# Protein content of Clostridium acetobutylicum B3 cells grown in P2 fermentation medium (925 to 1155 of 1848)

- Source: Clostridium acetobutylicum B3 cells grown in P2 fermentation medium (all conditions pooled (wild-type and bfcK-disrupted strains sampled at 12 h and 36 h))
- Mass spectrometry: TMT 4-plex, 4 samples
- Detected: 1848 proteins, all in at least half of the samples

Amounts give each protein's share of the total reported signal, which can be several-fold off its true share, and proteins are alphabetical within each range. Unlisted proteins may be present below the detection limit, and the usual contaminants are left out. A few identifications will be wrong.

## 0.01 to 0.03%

| Gene | Accession | Protein |
| --- | --- | --- |
| ansB | Q97MC4 | Aspartate ammonia-lyase (Aspartase) gene ansB(AspA) |
| appD | Q97ML7 | Oligopeptide transport ATP-binding protein |
| argR | Q97HD8 | Arginine repressor |
| aspA | Q97II9 | Aspartate ammonia-lyase |
| azoR2 | Q97DQ1 | FMN-dependent NADH:quinone oxidoreductase 2 |
| CA_C0005 | Q97N31 | Uncharacterized small conserved protein, ortholog of YAAB B.subtilis |
| CA_C0013 | Q97N25 | Uncharacterized small conserved protein, ortholog of T.maritima (4981999) and P.abyssi (5457704) |
| CA_C0057 | Q97MY3 | Uncharacterized protein |
| CA_C0070 | Q97MX0 | PdaC domain-containing protein |
| CA_C0071 | Q97MW9 | Uncharacterized conserved protein, YTFE E.coli ortholog |
| CA_C0083 | Q97MV8 | PemK family of DNA-binding proteins |
| CA_C0108 | Q97MT3 | ABC-type probable sulfate transporter, permease protein |
| CA_C0184 | Q97ML2 | Predicted acetyltransferase |
| CA_C0192 | Q97MK4 | L-Ala-D/L-Glu epimerase |
| CA_C0213 | Q97MI4 | Protein containing LysM motif repeat |
| CA_C0234 | Q97MG4 | PTS system, fructoso-specific IIBC component |
| CA_C0265 | Q97MD3 | Transcriptional regulator, GntR family |
| CA_C0266 | Q97MD2 | ABC transporter, ATP-binding protein |
| CA_C0277 | Q97MC1 | HD-GYP hydrolase domain containing protein |
| CA_C0299 | Q97M99 | Protein from nitrogen regulatory protein P-II (GLNB) family, ortholog YAAQ B.subtilis |
| CA_C0300 | Q97M98 | DNA-polymerase III, gamma subunit |
| CA_C0301 | Q97M97 | Signal peptidase II (PSP1) homolog, YAAT B.subtilis ortholog |
| CA_C0306 | Q97M92 | SAM-dependent methyltransferase |
| CA_C0312 | Q97M86 | DUF1292 domain-containing protein |
| CA_C0387 | Q97M13 | Uncharacterized protein |
| CA_C0437 | Q97LW7 | Sensory transduction histidine kinase |
| CA_C0464 | Q97LU0 | Protein, related to divalent cations, tolerance CutA family |
| CA_C0471 | Q97LT3 | GrpE protein HSP-70 cofactor |
| CA_C0474 | Q97LT0 | ACT domain containing transcriptional regulators, related to gcvR of E.coli |
| CA_C0601 | Q97LG0 | Unchracterized membrane protein, possible permease |
| CA_C0613 | Q97LE8 | Spore coat protein F |
| CA_C0620 | Q97LE2 | ABC transporter, periplasmic-binding, putative |
| CA_C0648 | Q97LB4 | Molecular chaperone, DnaJ family (Contain C-term. Zn finger domain) |
| CA_C0659 | Q97LA3 | Predicted Zn-dependent peptidase |
| CA_C0661 | Q97LA1 | ABC transporter ATP-binding protein (Multidrug resistance protein) |
| CA_C0664 | Q97L98 | Sugar-binding periplasmic protein |
| CA_C0668 | Q97L94 | Predicted membrane protein |
| CA_C0698 | Q97L64 | Predicted hydrolase of the HAD superfamily |
| CA_C0750 | Q97L16 | Uncharacterized protein |
| CA_C0806 | Q97KW0 | Lipoprotein |
| CA_C0885 | Q97KN2 | Ferredoxin 3 fused to uncharacterized domain, orthologous of AF0155 from Archaeoglobus fulgidus |
| CA_C0934 | Q97KI5 | Uncharacterized protein |
| CA_C0979 | Q97KE0 | Uncharacterized protein containing two CBS domains |
| CA_C1026 | Q97K93 | DNA helicase |
| CA_C1077 | Q97K44 | Putative translation initiation inhibitor |
| CA_C1097 | Q97K24 | Uncharacterized protein |
| CA_C1214 | Q97JQ9 | Xre family DNA-binding domain and TPR-repeat containing protein |
| CA_C1230 | Q97JP3 | DUF3892 domain-containing protein |
| CA_C1266 | Q97JK8 | Pseudouridine synthase |
| CA_C1291 | Q97JI9 | Uncharacterized protein, YQFD ortholog, related spoIV gene product |
| CA_C1318 | Q97JG7 | Lipoprotein |
| CA_C1330 | Q97JF6 | Metal-dependent hydrolases of the beta-lactamase superfamily, possible sulfatase |
| CA_C1335 | Q97JF1 | Spore coat protein F (COTF) related protein |
| CA_C1338 | Q97JE8 | Spore coat protein COTJC |
| CA_C1354 | Q97JD2 | Phosphotransferase system IIA component |
| CA_C1368 | Q97JB8 | Putative ABC transporter ATP-binding protein CA_C1368 |
| CA_C1423 | Q97J63 | Predicted dehydrogenase of short-chain alcohol dehydrogenase family, ortholog of YHDF B.subtilis |
| CA_C1434 | Q97J52 | Alkaline phosphatase superfamily protein |
| CA_C1435 | Q97J51 | Uncharacterized RNA methyltransferase CA_C1435 |
| CA_C1469 | Q97J17 | Iron-dependent transcription repressor |
| CA_C1502 | Q97IY4 | Uncharacterized protein |
| CA_C1571 | Q97IR9 | Glutathione peroxidase |
| CA_C1613 | Q97IM7 | ABC-type multidrug/protein/lipid transport system, membrane ATPase component |
| CA_C1617 | Q97IM3 | Uncharacterized protein |
| CA_C1662 | Q97IH9 | Uncharacterized protein |
| CA_C1679 | Q97IG2 | UPF0297 protein CA_C1679 |
| CA_C1700 | Q97IE8 | Response regulator (CheY-like receiver domain and DNA-binding HTH domain) |
| CA_C1716 | Q97ID2 | Uncharacterized stress-induced protein, YicC family |
| CA_C1731 | Q97IB9 | Predicted nucleotide-binding protein, YLOS B.subtilis ortholog |
| CA_C1800 | Q97I53 | Uncharacterized conserved protein, YLXR B.subtilis homolog |
| CA_C1809 | Q97I44 | Uncharacterized conserved protein, YLMC B.subtilis ortholog |
| CA_C1841 | Q97I15 | Uncharacterized protein, related to Spore coat protein CotS |
| CA_C1859 | Q97HZ7 | DUF4116 domain-containing protein |
| CA_C1910 | Q97HU7 | Predicted membrane protein |
| CA_C1914 | Q97HU3 | Uncharacterized protein |
| CA_C1947 | Q97HR1 | Phage related transcriptional regulator (Xre family) |
| CA_C1997 | Q97HL4 | Predicted glycosyltransferase |
| CA_C2002 | Q97HK9 | Predicted iron-sulfur flavoprotein |
| CA_C2013 | Q97HJ8 | Uncharacterized protein |
| CA_C2014 | Q97HJ7 | Predicted esterase |
| CA_C2015 | Q97HJ6 | SRPBCC family protein |
| CA_C2019 | Q97HJ2 | Malonyl CoA-acyl carrier protein transacylase |
| CA_C2040 | Q97HH1 | ABC transported MDR-type, ATPase component |
| CA_C2080 | Q97HD2 | Predicted geranylgeranyl pyrophosphate synthase |
| CA_C2087 | Q97HC5 | Stage III sporulation protein AG, SpoIIIAG |
| CA_C2093 | Q97HB9 | Stage III sporulation protein AA, SpoIIIAA |
| CA_C2116 | Q97H97 | General stress protein, DnaK suppressor DskA, YTEA B.subtilis ortholog |
| CA_C2135 | Q97H78 | Endopeptidase La |
| CA_C2166 | Q97H47 | Nucleoside-diphosphate-sugar epimerase |
| CA_C2174 | Q97H39 | Glycosyltransferase |
| CA_C2204 | Q97H11 | Flagellar protein FliT |
| CA_C2227 | Q97GY8 | Phosphoserine phosphatase family enzyme |
| CA_C2268 | Q97GU7 | Uncharacterized protein of YOHL family |
| CA_C2316 | Q97GQ0 | Polysaccharide deacetylase-like protein Xylanase/chitin deacetylase family enzyme |
| CA_C2321 | Q97GP5 | Predicted glycosyltransferase |
| CA_C2338 | Q97GM8 | Lysine decarboxylase |
| CA_C2343 | Q97GM3 | LPS biosynthesis O-acetyl transferase |
| CA_C2404 | Q97GG3 | Glycosyltransferase |
| CA_C2411 | Q97GF6 | Zn-dependent protease of MPP family |
| CA_C2415 | Q97GF2 | Uncharacterized conserved protein |
| CA_C2427 | Q97GE1 | Uncharacterized conserved protein |
| CA_C2437 | Q97GD1 | Uncharacterized conserved protein |
| CA_C2475 | Q97G94 | Possible 5-Nitroimidazole antibiotics resistance protein, NimA-family |
| CA_C2508 | Q97G61 | Nitroreductase family protein |
| CA_C2571 | Q97G03 | Predicted acetyltransferase |
| CA_C2572 | Q97G02 | Possible aminoglycoside phosphotransferase (Protein kinase related), diverged |
| CA_C2595 | Q97FY0 | Uncharacterized protein |
| CA_C2621 | Q97FV5 | Lysozyme |
| CA_C2629 | Q97FU7 | Hypothetical secreted protein |
| CA_C2632 | Q97FU4 | Uncharacterized protein |
| CA_C2656 | Q97FS1 | Protein containing uncharacterized domain from NimC family |
| CA_C2657 | Q97FS0 | Polyferredoxin |
| CA_C2664 | Q97FR3 | Phosphoesterase |
| CA_C2679 | Q97FP9 | Pullulanase |
| CA_C2692 | Q97FN6 | O-Acetyltransferase, from isoleucine patch superfamily |
| CA_C2738 | Q97FJ9 | Uncharacterized conserved protein |
| CA_C2747 | Q97FJ0 | Protein containing LysM repeats (N-terminal domain) and domain related to chitinase |
| CA_C2751 | Q97FI6 | Predicted acetyltransferase |
| CA_C2755 | Q97FI3 | MDR-type ABC transporter (Membrane associated ATPase) |
| CA_C2796 | Q97FE4 | MoaA/NirJ family Fe-S oxidoreductase |
| CA_C2800 | Q97FE0 | Probable manganese catalase |
| CA_C2849 | Q97F92 | Proline/glycine betaine ABC-type transport system, permease component fused to periplasmic component |
| CA_C2891 | Q97F62 | Fusion of alpha-glucosidase (Family 31 glycosyl hydrolase) and glycosidase (TreA/MalS family) |
| CA_C2904 | Q97F49 | Uncharacterized protein, VEG B.subtilis ortholog |
| CA_C2944 | Q97F11 | N-terminal domain intergin-like repeats and c-terminal-cell wall-associated hydrolase domain |
| CA_C3062 | Q97EP6 | CPSB/CAPC ortholog, PHP family hydrolase |
| CA_C3068 | Q97EP0 | Glycosyltransferase |
| CA_C3077 | Q97EN3 | Uncharacterized FAD-dependent dehydrogenase |
| CA_C3085 | Q97EM5 | TPR-repeat-containing protein Cell-adhesion domain |
| CA_C3179 | Q97ED4 | Oligopeptide ABC transporter, periplasmic binding component |
| CA_C3191 | Q97EC2 | Uncharacterized conserved protein, containing ClpE-like Zn-zinger domain YACH B.subtilis ortholog |
| CA_C3230 | Q97E85 | Hydrogenase subunit (Ferredoxin) |
| CA_C3238 | Q97E77 | Ucharacterized Fe-S oxidoreductase |
| CA_C3245 | Q97E71 | Subtilisin like protease (Two fused domains) |
| CA_C3486 | Q97DJ1 | Multimeric flavodoxin WrbA family protein |
| CA_C3513 | Q97DG4 | Uncharacterized protein |
| CA_C3526 | Q97DF1 | FMN-binding protein |
| CA_C3538 | Q97DE0 | Metallo-beta-lactamase superfamily hydrolase |
| CA_C3541 | Q97DD7 | 2-5 RNA ligase family protein, diverged |
| CA_C3563 | Q97DB6 | Mismatch repair protein MutS-like ATPase |
| CA_C3588 | Q97D92 | DNA replication protein DnaC |
| CA_C3590 | Q97D90 | Predicted flavoprotein, YhiN family |
| CA_C3638 | Q97D42 | Oligopeptide ABC transporter, permease component |
| CA_C3642 | Q97D39 | Oligopeptide ABC transporter, ATPase component |
| CA_C3659 | Q97D23 | S-adenosylmethionine-dependent methyltransferase |
| CA_C3674 | Q97D09 | Two CBS domain containing protein |
| CA_C3696 | Q97CZ3 | Uncharacterized conserved membrane protein, YUEB B.subtilis homolog |
| CA_C3701 | Q97CY9 | Uncharacterized protein |
| CA_C3703 | Q97CY7 | Uncharacterized protein |
| CA_C3718 | Q97CX8 | Cyclic-di-AMP phosphodiesterase |
| CA_C3728 | Q97CW8 | DUF4446 domain-containing protein |
| CA_P0044 | Q97TQ4 | Glycosyltransferase |
| CA_P0057 | Q97TP1 | Putative glycoportein or S-layer protein |
| CA_P0108 | Q97TJ3 | Predicted HTH containing transcriptional regulator |
| CA_P0123 | Q97TH8 | Uncharacterized protein |
| CA_P0144 | Q97TF9 | Possible steroid binding protein |
| cbiA | Q97JB1 | Cobyrinate a,c-diamide synthase |
| cheY | Q97GZ7 | Chemotaxis signal receiving protein CheY |
| comE | Q97FV4 | ComE-like protein, Metallo beta-lactamase superfamily hydrolase |
| cspR | Q97L62 | Putative tRNA (cytidine(34)-2-O)-methyltransferase |
| CstA | Q97IH2 | Carbon starvation protein |
| cysE | Q97L75 | Serine acetyltransferase |
| dapA1 | Q97GI9 | 4-hydroxy-tetrahydrodipicolinate synthase 1 |
| dltE | Q97LM1 | Short-chain dehydrodenase (Gene dltE) |
| dxs | Q97TJ5 | 1-deoxy-D-xylulose-5-phosphate synthase |
| ecfA1 | Q97EK8 | Energy-coupling factor transporter ATP-binding protein EcfA1 |
| fadB | Q97HJ9 | Enoyl-CoA hydratase |
| fliG | Q97H52 | Flagellar motor switch protein FliG |
| fliS | Q97H09 | Flagellar secretion chaperone FliS |
| folD | Q97HC9 | Bifunctional protein FolD |
| ftsK | Q97I41 | DNA translocase FtsK |
| ftsX | Q97LQ6 | Cell division protein FtsX |
| gatC1 | P58251 | Glutamyl-tRNA(Gln) amidotransferase subunit C 1 |
| gmk | Q97ID0 | Guanylate kinase |
| hemA | Q97MU6 | Glutamyl-tRNA reductase |
| hemC | Q97MU4 | Porphobilinogen deaminase |
| hrcA | P30727 | Heat-inducible transcription repressor HrcA |
| ispF | Q97LX0 | 2-C-methyl-D-erythritol 2,4-cyclodiphosphate synthase |
| khpA | Q97I96 | RNA-binding protein KhpA |
| larC | Q97KZ2 | Pyridinium-3,5-bisthiocarboxylic acid mononucleotide nickel insertion protein |
| licB | Q97M16 | PTS system, cellobiose-specific component BII |
| lonA | Q97LU8 | Lon protease |
| mbhl | Q97TG0 | Periplasmic hydrogenase large subunit, dehydrogenase |
| mgsA | Q97IN6 | Methylglyoxal synthase |
| motB | Q97M93 | Chemotaxis motility protein B, gene motB |
| murE2 | Q97FC1 | UDP-N-acetylmuramoyl-L-alanyl-D-glutamate--2,6-diaminopimelate ligase 2 |
| murI | Q97E66 | Glutamate racemase |
| murQ | Q97MM1 | N-acetylmuramic acid 6-phosphate etherase |
| mutL | Q97I20 | DNA mismatch repair protein MutL |
| panD | P58285 | Aspartate 1-decarboxylase |
| pdxT | Q97LG6 | Pyridoxal 5'-phosphate synthase subunit PdxT |
| perR | Q97FU2 | Transcriptional regulator PerR |
| proB | Q97E63 | Glutamate 5-kinase |
| pth | Q97E97 | Peptidyl-tRNA hydrolase |
| PurN | Q97J92 | Phosphoribosylglycinamide formyltransferase |
| purR | Q97E90 | PUR operon repressor, Adenine/guanine phosphoribosyltransferase family |
| pyrD | Q97FS7 | Dihydroorotate dehydrogenase |
| pyrE | Q97N11 | Orotate phosphoribosyltransferase |
| queC | Q97D53 | 7-cyano-7-deazaguanine synthase |
| queH | Q97IR3 | Epoxyqueuosine reductase QueH |
| ribB | Q97LH0 | Riboflavin synthase alpha chain |
| rimP | Q97I55 | Ribosome maturation factor RimP |
| rpiA | Q97J55 | Ribose 5-phosphate isomerase |
| rplP | Q97EI5 | Large ribosomal subunit protein uL16 |
| rplS | Q97I93 | Large ribosomal subunit protein bL19 |
| rpmA | Q97JL5 | Large ribosomal subunit protein bL27 |
| rpmC | Q97EI6 | Large ribosomal subunit protein uL29 |
| rpmG | Q97EG2 | Large ribosomal subunit protein bL33 |
| rpmH | Q97CV7 | Large ribosomal subunit protein bL34 |
| rpmI | Q97GK6 | Large ribosomal subunit protein bL35 |
| rpsA | Q97HP5 | Ribosomal protein S1 |
| rpsF | Q97CX2 | Small ribosomal subunit protein bS6 |
| rpsG | Q97EH3 | Small ribosomal subunit protein uS7 |
| rsmI | Q97M91 | Ribosomal RNA small subunit methyltransferase I |
| sacT | Q97LJ1 | SACPA operon antiterminator (SacT) |
| sfsA | Q97MP8 | Sugar fermentation stimulation protein homolog |
| sodC | Q97JC3 | Superoxide dismutase, Cu-Zn family |
| speE | Q97FX3 | Polyamine aminopropyltransferase |
| spoIIAA | Q97GQ8 | Anti-sigma F factor antagonist |
| spoIIAB | Q97GQ9 | Anti-sigma F factor |
| spoVT | Q97D32 | Possible stage V sporulation protein T, transcriptional regulator AbrB homolog |
| sspA | Q97GK1 | Small acid-soluble spore protein |
| thiE | Q97LQ9 | Thiamine-phosphate synthase |
| thiI | Q97EY4 | Probable tRNA sulfurtransferase |
| thiM | Q97EL4 | Hydroxyethylthiazole kinase |
| tlp | Q97IZ9 | Protein Tlp homolog |
| tmcAL | Q97IA9 | tRNA(Met) cytidine acetate ligase |
| trpF | Q97EF4 | N-(5'-phosphoribosyl)anthranilate isomerase |
| tsaD | Q97KL6 | tRNA N6-adenosine threonylcarbamoyltransferase |
| uxaB | Q97L67 | Altronate oxidoreductase |
| xylR | Q97K35 | Transcriptional regulators of NagC/XylR family |